Whole-granule proteome of a granular Ca. Accumulibacter enrichment culture [1-234 of 2341]

Granules were taken at the end of the aerobic phase from a sequencing batch reactor enriched for the polyphosphate-accumulating bacterium Candidatus Accumulibacter. The reactor cycles between anaerobic acetate feeding and aerobic growth. The granules were lysed by bead beating, heat and sonication to extract the proteome of the whole community. Identifications rely on a database built from the community's own metagenome, so protein names are automatic annotations.

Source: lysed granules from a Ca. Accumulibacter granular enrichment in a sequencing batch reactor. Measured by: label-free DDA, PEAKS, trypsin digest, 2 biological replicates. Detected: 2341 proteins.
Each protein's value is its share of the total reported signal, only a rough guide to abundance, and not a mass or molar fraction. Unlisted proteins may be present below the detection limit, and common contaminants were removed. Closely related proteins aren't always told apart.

| Gene or accession | Protein | Abundance (ppm) |
| --- | --- | --- |
| BvO1_Prokka_109179 | Outer membrane porin protein 32 | 120000 |
| BvO1_Prokka_46386 | Leu/Ile/Val-binding protein | 29000 |
| BvO4_Prokka_127780 | Outer membrane protein A | 24000 |
| BvO1_Prokka_11980 | Acetyl-CoA acetyltransferase | 24000 |
| BvO1_Prokka_46393 | hypothetical protein | 19000 |
| BvO1_Prokka_11981 | 3-hydroxyacyl-CoA dehydrogenase type-2 | 19000 |
| BvO1_Prokka_11823 | Putative prophage major tail sheath protein | 17000 |
| BvO1_Prokka_05378 | Cold shock-like protein CspA | 16000 |
| BvO1_Prokka_12023 | Nodulation protein G | 14000 |
| BvO1_Prokka_86272 | Propionate--CoA ligase | 14000 |
| BvO1_Prokka_36062 | Pyruvate phosphate dikinase | 13000 |
| BvO1_Prokka_80577 | Beta-ketothiolase BktB | 12000 |
| BvO1_Prokka_16329 | Phosphoenolpyruvate carboxykinase | 12000 |
| BvO1_Prokka_80630 | C4-dicarboxylate-binding periplasmic protein DctP | 12000 |
| BvO1_Prokka_109178 | Outer membrane porin protein 32 | 12000 |
| BvO1_Prokka_46340 | hypothetical protein | 11000 |
| BvO1_Prokka_35337 | Fructose-bisphosphate aldolase | 9900 |
| BvO1_Prokka_12163 | Long-chain fatty acid transport protein | 9100 |
| BvO1_Prokka_03404 | Malate dehydrogenase | 9000 |
| BvO1_Prokka_45370 | hypothetical protein | 8800 |
| BvO1_Prokka_126709 | Putative sulfatase AslA | 7100 |
| BvO1_Prokka_35336 | Pyrophosphate--fructose 6-phosphate 1-phosphotransferase | 7000 |
| BvO1_Prokka_23681 | hypothetical protein | 5900 |
| BvO1_Prokka_112392 | hypothetical protein | 5800 |
| BvO4_Prokka_133156 | Citrate synthase | 5700 |
| BvO2_Prokka_30741 | 60 kDa chaperonin 1 | 5700 |
| BvO1_Prokka_71820 | ATP synthase subunit beta | 5500 |
| BvO1_Prokka_67199 | Isocitrate lyase | 5200 |
| BvO1_Prokka_64188 | 3-hydroxylaminophenol mutase | 5100 |
| BvO1_Prokka_21851 | Peroxiredoxin | 5000 |
| BvO1_Prokka_46387 | Cytochrome c-552 | 5000 |
| BvO1_Prokka_11990 | hypothetical protein | 4900 |
| BvO1_Prokka_11822 | hypothetical protein | 4400 |
| BvO1_Prokka_126714 | Leu/Ile/Val-binding protein | 4200 |
| BvO1_Prokka_109162 | Propionyl-CoA carboxylase alpha chain mitochondrial | 4200 |
| BvO1_Prokka_47340 | Trehalose synthase/amylase TreS | 4100 |
| BvO2_Prokka_02661 | Acetyl-coenzyme A synthetase | 4100 |
| BvO1_Prokka_47350 | Arylsulfatase | 4100 |
| BvO1_Prokka_109320 | Elongation factor Tu | 4000 |
| BvO1_Prokka_11991 | putative enoyl-CoA hydratase | 4000 |
| BvO1_Prokka_67177 | Ketol-acid reductoisomerase (NADP(+)) | 4000 |
| BvO1_Prokka_71832 | Alkyl hydroperoxide reductase C | 4000 |
| BvO1_Prokka_36063 | Sulfide dehydrogenase subunit alpha | 3900 |
| BvO1_Prokka_11381 | Vitamin B12 transporter BtuB | 3900 |
| BvO1_Prokka_11965 | Phosphoglycerate kinase | 3800 |
| BvO1_Prokka_11964 | Triosephosphate isomerase | 3800 |
| BvO1_Prokka_54503 | Isocitrate dehydrogenase | 3600 |
| BvO1_Prokka_46405 | L-cystine-binding protein FliY | 3600 |
| BvO4_Prokka_159108 | Succinate--CoA ligase | 3600 |
| BvO1_Prokka_36076 | Crotonyl-CoA carboxylase/reductase | 3600 |
| BvO1_Prokka_47239 | K(+)-insensitive pyrophosphate-energized proton pump | 3300 |
| BvO1_Prokka_40450 | Aconitate hydratase B | 3100 |
| BvO1_Prokka_43380 | Nitrous-oxide reductase | 3100 |
| BvO1_Prokka_03400 | Succinate dehydrogenase flavoprotein subunit | 3100 |
| BvO1_Prokka_125560 | Polyribonucleotide nucleotidyltransferase | 3100 |
| BvO1_Prokka_11377 | Periplasmic nitrate reductase | 3100 |
| BvO1_Prokka_80597 | Glucose-6-phosphate isomerase 1 | 3000 |
| BvO1_Prokka_47247 | Superoxide dismutase | 3000 |
| BvO1_Prokka_35288 | Deglycase | 3000 |
| BvO1_Prokka_60952 | Vitamin B12 transporter BtuB | 3000 |
| BvO1_Prokka_71842 | hypothetical protein | 2900 |
| BvO1_Prokka_109312 | DNA-directed RNA polymerase subunit beta | 2900 |
| BvO1_Prokka_15561 | Cytochrome c oxidase subunit 2 | 2700 |
| BvO1_Prokka_11976 | Poly(3-hydroxyalkanoate) polymerase subunit PhaC | 2700 |
| BvO1_Prokka_40436 | Glycogen phosphorylase | 2700 |
| BvO1_Prokka_35371 | hypothetical protein | 2600 |
| BvO1_Prokka_36065 | Pyruvate synthase subunit PorA | 2600 |
| BvO1_Prokka_67179 | Acetolactate synthase large subunit | 2600 |
| BvO1_Prokka_67203 | Malate synthase | 2600 |
| BvO1_Prokka_78605 | Polyphosphate kinase | 2500 |
| BvO1_Prokka_80596 | Phosphoglucomutase | 2500 |
| BvO1_Prokka_20637 | 50S ribosomal protein L2 | 2500 |
| BvO2_Prokka_25979 | DNA-directed RNA polymerase subunit beta' | 2500 |
| BvO1_Prokka_33557 | Fumarate reductase flavoprotein subunit | 2500 |
| BvO1_Prokka_11979 | hypothetical protein | 2400 |
| BvO1_Prokka_22402 | 1 4-alpha-glucan branching enzyme GlgB | 2400 |
| BvO1_Prokka_51764 | Universal stress protein F | 2400 |
| BvO1_Prokka_47282 | NADP-dependent malic enzyme | 2400 |
| BvO1_Prokka_35342 | Enolase | 2300 |
| BvO1_Prokka_03396 | 2-oxoglutarate dehydrogenase E1 component | 2200 |
| BvO1_Prokka_64196 | S-adenosylmethionine synthase | 2200 |
| BvO1_Prokka_40435 | Alpha-1 4-glucan:maltose-1-phosphate maltosyltransferase | 2200 |
| BvO1_Prokka_64215 | Ferredoxin-dependent glutamate synthase 1 | 2200 |
| BvO1_Prokka_03399 | Succinate dehydrogenase iron-sulfur subunit | 2200 |
| BvO1_Prokka_77476 | hypothetical protein | 2200 |
| BvO1_Prokka_20623 | 30S ribosomal protein S5 | 2200 |
| BvO1_Prokka_71821 | ATP synthase gamma chain | 2200 |
| BvO1_Prokka_126729 | Phosphoserine aminotransferase | 2100 |
| BvO1_Prokka_36110 | Nitrite reductase | 2100 |
| BvO1_Prokka_64181 | Glycogen phosphorylase | 2100 |
| BvO1_Prokka_71822 | ATP synthase subunit alpha | 2000 |
| BvO1_Prokka_120559 | Cytochrome c oxidase subunit 2 | 2000 |
| BvO1_Prokka_109165 | Methylmalonyl-CoA mutase | 2000 |
| BvO1_Prokka_64214 | NAD(P) transhydrogenase subunit alpha | 2000 |
| BvO1_Prokka_57412 | Short-chain specific acyl-CoA dehydrogenase mitochondrial | 1900 |
| BvO1_Prokka_00306 | hypothetical protein | 1900 |
| BvO1_Prokka_47342 | Glycogen operon protein GlgX | 1900 |
| BvO1_Prokka_11978 | hypothetical protein | 1900 |
| BvO1_Prokka_20640 | 50S ribosomal protein L3 | 1900 |
| BvO1_Prokka_18306 | hypothetical protein | 1800 |
| BvO4_Prokka_149684 | hypothetical protein | 1800 |
| BvO1_Prokka_36982 | hypothetical protein | 1800 |
| BvO1_Prokka_16285 | Glyceraldehyde-3-phosphate dehydrogenase | 1800 |
| BvO1_Prokka_46391 | hypothetical protein | 1800 |
| BvO1_Prokka_07687 | Alpha-keto acid-binding periplasmic protein TakP | 1800 |
| BvO1_Prokka_47341 | Glucose-1-phosphate adenylyltransferase | 1700 |
| BvO1_Prokka_03394 | Dihydrolipoyl dehydrogenase | 1700 |
| BvO1_Prokka_117646 | Propionate--CoA ligase | 1700 |
| BvO1_Prokka_77515 | 4-hydroxybutyrate coenzyme A transferase | 1700 |
| BvO1_Prokka_80626 | Nucleoside diphosphate kinase | 1700 |
| BvO1_Prokka_78380 | Chaperone protein DnaK | 1700 |
| BvO1_Prokka_39834 | hypothetical protein | 1700 |
| BvO1_Prokka_78630 | O-acetyl-L-homoserine sulfhydrylase 1 | 1700 |
| BvO1_Prokka_64180 | 1 4-alpha-glucan branching enzyme GlgB | 1700 |
| BvO1_Prokka_109163 | Propionyl-CoA carboxylase beta chain | 1600 |
| BvO1_Prokka_23056 | hypothetical protein | 1600 |
| BvO1_Prokka_35350 | Pyruvate dehydrogenase E1 component | 1600 |
| BvO1_Prokka_129199 | Enolase | 1600 |
| BvO1_Prokka_11811 | hypothetical protein | 1600 |
| BvO1_Prokka_47344 | 4-alpha-glucanotransferase | 1600 |
| BvO1_Prokka_46443 | 31 kDa immunogenic protein | 1500 |
| BvO1_Prokka_04849 | Phosphoenolpyruvate carboxykinase | 1500 |
| BvO1_Prokka_12146 | Alanine dehydrogenase | 1500 |
| BvO1_Prokka_77507 | Citrate synthase | 1500 |
| BvO1_Prokka_77481 | hypothetical protein | 1500 |
| BvO1_Prokka_11977 | Poly(3-hydroxyalkanoate) polymerase subunit PhaE | 1500 |
| BvO1_Prokka_71794 | FK506-binding protein | 1500 |
| BvO1_Prokka_13090 | Leu/Ile/Val-binding protein | 1500 |
| BvO1_Prokka_36046 | putative lipoprotein YdcL | 1500 |
| BvO1_Prokka_93297 | Fumarate hydratase class I anaerobic | 1500 |
| BvO1_Prokka_36064 | Pyruvate synthase subunit PorB | 1500 |
| BvO1_Prokka_72154 | hypothetical protein | 1500 |
| BvO1_Prokka_47270 | Tol-Pal system protein TolB | 1400 |
| BvO1_Prokka_46320 | Methyl-accepting chemotaxis protein | 1400 |
| BvO1_Prokka_40453 | hypothetical protein | 1400 |
| BvO1_Prokka_05208 | DNA-binding protein Bv3F | 1400 |
| BvO1_Prokka_80595 | Glucose-1-phosphate adenylyltransferase | 1400 |
| BvO1_Prokka_120515 | Leu/Ile/Val-binding protein | 1400 |
| BvO1_Prokka_109315 | 50S ribosomal protein L1 | 1400 |
| BvO1_Prokka_69751 | Acetoacetyl-CoA reductase | 1400 |
| BvO1_Prokka_126762 | 3-methylmercaptopropionyl-CoA dehydrogenase | 1400 |
| BvO1_Prokka_67186 | putative cytosol aminopeptidase | 1400 |
| BvO1_Prokka_15532 | Thiol peroxidase | 1400 |
| BvO1_Prokka_86292 | Outer membrane protein P1 | 1400 |
| BvO1_Prokka_36078 | (R)-specific enoyl-CoA hydratase | 1300 |
| BvO1_Prokka_46392 | Polyphosphate:ADP phosphotransferase | 1300 |
| BvO1_Prokka_17662 | 10 kDa chaperonin | 1300 |
| BvO1_Prokka_11809 | hypothetical protein | 1300 |
| BvO1_Prokka_15491 | O-acetylserine sulfhydrylase | 1300 |
| BvO1_Prokka_16282 | Ribulose bisphosphate carboxylase | 1300 |
| BvO1_Prokka_73736 | Fimbrial protein P9-2 | 1300 |
| BvO1_Prokka_103886 | 4-hydroxy-tetrahydrodipicolinate synthase | 1300 |
| BvO1_Prokka_11930 | Aspartate aminotransferase | 1300 |
| BvO1_Prokka_46650 | hypothetical protein | 1300 |
| BvO1_Prokka_42784 | hypothetical protein | 1300 |
| BvO1_Prokka_54325 | Outer membrane porin F | 1300 |
| BvO1_Prokka_43463 | hypothetical protein | 1300 |
| BvO1_Prokka_20625 | 50S ribosomal protein L6 | 1200 |
| BvO1_Prokka_20624 | 50S ribosomal protein L18 | 1200 |
| BvO1_Prokka_20628 | 50S ribosomal protein L5 | 1200 |
| BvO1_Prokka_42797 | Cation/acetate symporter ActP | 1200 |
| BvO1_Prokka_46337 | Small heat shock protein C2 | 1100 |
| BvO1_Prokka_46331 | AB hydrolase superfamily protein YisY | 1100 |
| BvO1_Prokka_35380 | Toxin subunit YenA2 | 1100 |
| BvO1_Prokka_07778 | Single-stranded DNA-binding protein | 1100 |
| BvO1_Prokka_22251 | NAD-specific glutamate dehydrogenase | 1100 |
| BvO1_Prokka_35334 | Glutamate/aspartate import solute-binding protein | 1100 |
| BvO1_Prokka_47307 | Adenosylhomocysteinase | 1100 |
| BvO1_Prokka_00362 | Leucine- isoleucine- valine- threonine- and alanine-binding protein | 1100 |
| BvO1_Prokka_67168 | 50S ribosomal protein L19 | 1100 |
| BvO1_Prokka_11808 | hypothetical protein | 1000 |
| BvO1_Prokka_125584 | Glycine dehydrogenase (decarboxylating) | 1000 |
| BvO1_Prokka_15137 | Elongation factor G | 1000 |
| BvO1_Prokka_109206 | Protein-export protein SecB | 1000 |
| BvO1_Prokka_74291 | hypothetical protein | 1000 |
| BvO1_Prokka_71696 | Phosphoglycerate kinase | 1000 |
| BvO1_Prokka_105110 | Long-chain fatty acid transport protein | 990 |
| BvO1_Prokka_11813 | hypothetical protein | 990 |
| BvO1_Prokka_46437 | UDP-N-acetylglucosamine--peptide N-acetylglucosaminyltransferase 110 kDa subunit | 980 |
| BvO1_Prokka_43421 | Polyphosphate:ADP phosphotransferase 3 | 970 |
| BvO1_Prokka_11859 | Putative polysaccharide export protein wza | 950 |
| BvO1_Prokka_17640 | Arylsulfatase | 950 |
| BvO1_Prokka_87994 | C4-dicarboxylate-binding periplasmic protein DctP | 950 |
| BvO1_Prokka_16264 | hypothetical protein | 940 |
| BvO1_Prokka_22414 | hypothetical protein | 930 |
| BvO1_Prokka_12018 | Methylmalonyl-CoA carboxyltransferase 12S subunit | 930 |
| BvO1_Prokka_56557 | Phosphoenolpyruvate carboxykinase | 930 |
| BvO1_Prokka_93248 | 2 3 4 5-tetrahydropyridine-2 6-dicarboxylate N-succinyltransferase | 920 |
| BvO1_Prokka_04067 | hypothetical protein | 920 |
| BvO1_Prokka_03931 | TonB-dependent receptor SusC | 920 |
| BvO1_Prokka_47343 | Malto-oligosyltrehalose trehalohydrolase | 910 |
| BvO1_Prokka_46388 | Dihydroxy-acid dehydratase | 910 |
| BvO1_Prokka_15136 | 30S ribosomal protein S7 | 910 |
| BvO1_Prokka_78364 | hypothetical protein | 910 |
| BvO1_Prokka_15581 | hypothetical protein | 890 |
| BvO1_Prokka_11807 | hypothetical protein | 890 |
| BvO1_Prokka_81632 | D-allose-binding periplasmic protein | 890 |
| BvO1_Prokka_07471 | Polyphosphate:AMP phosphotransferase | 880 |
| BvO1_Prokka_82355 | Fimbrial protein | 870 |
| BvO1_Prokka_47238 | hypothetical protein | 860 |
| BvO1_Prokka_20614 | DNA-directed RNA polymerase subunit alpha | 850 |
| BvO1_Prokka_16328 | NADP-dependent malic enzyme | 840 |
| BvO1_Prokka_23054 | 5-aminovalerate aminotransferase DavT | 800 |
| BvO1_Prokka_107314 | Malate dehydrogenase | 800 |
| BvO1_Prokka_71840 | Beta sliding clamp | 800 |
| BvO1_Prokka_20621 | 50S ribosomal protein L15 | 800 |
| BvO1_Prokka_118498 | Phosphate-binding protein PstS | 790 |
| BvO1_Prokka_94683 | hypothetical protein | 790 |
| BvO1_Prokka_20638 | 50S ribosomal protein L23 | 790 |
| BvO1_Prokka_109139 | Thiol:disulfide interchange protein DsbA | 790 |
| BvO1_Prokka_17143 | Colicin I receptor | 780 |
| BvO1_Prokka_23033 | putative parvulin-type peptidyl-prolyl cis-trans isomerase | 770 |
| BvO1_Prokka_20639 | 50S ribosomal protein L4 | 750 |
| BvO1_Prokka_20635 | 50S ribosomal protein L22 | 750 |
| BvO1_Prokka_125539 | Thioredoxin | 750 |
| BvO1_Prokka_28345 | Cobalt-precorrin-4 C(11)-methyltransferase | 750 |
| BvO1_Prokka_20642 | Elongation factor Tu | 740 |
| BvO1_Prokka_40455 | Sulfide dehydrogenase subunit alpha | 740 |
| BvO1_Prokka_113668 | hypothetical protein | 740 |
| BvO1_Prokka_16366 | Aspartate-semialdehyde dehydrogenase | 740 |
| BvO1_Prokka_47250 | hypothetical protein | 740 |
| BvO1_Prokka_77465 | hypothetical protein | 730 |
| BvO1_Prokka_106402 | Beta-ketothiolase BktB | 730 |
| BvO1_Prokka_126766 | Electron transfer flavoprotein subunit beta | 730 |
| BvO1_Prokka_04066 | TonB-dependent receptor SusC | 730 |
| BvO1_Prokka_20634 | 30S ribosomal protein S3 | 730 |
| BvO1_Prokka_113967 | Putative outer membrane protein y4fJ | 730 |
| BvO1_Prokka_40438 | N-acetylmuramoyl-L-alanine amidase AmiD | 730 |
| BvO1_Prokka_46930 | Leu/Ile/Val-binding protein | 730 |
| BvO1_Prokka_96893 | 10 kDa chaperonin | 720 |
| BvO1_Prokka_77528 | putative 2 3-bisphosphoglycerate-independent phosphoglycerate mutase | 720 |
| BvO1_Prokka_15135 | 30S ribosomal protein S12 | 720 |
| BvO1_Prokka_07775 | DNA-binding protein HU | 710 |
| BvO1_Prokka_93277 | NADH-quinone oxidoreductase subunit F | 710 |

Many of the most abundant proteins belong to the carbon metabolism expected of polyphosphate-accumulating organisms. These include acetyl-CoA acetyltransferase, beta-ketothiolase BktB and 3-hydroxyacyl-CoA dehydrogenase, linked to polyhydroxyalkanoate turnover, along with propionate-CoA ligase, pyruvate phosphate dikinase, phosphoenolpyruvate carboxykinase and isocitrate lyase. An outer membrane porin is nonetheless the single most abundant protein. The duplicates are lysates of granules from a single reactor sample, not independent cultures.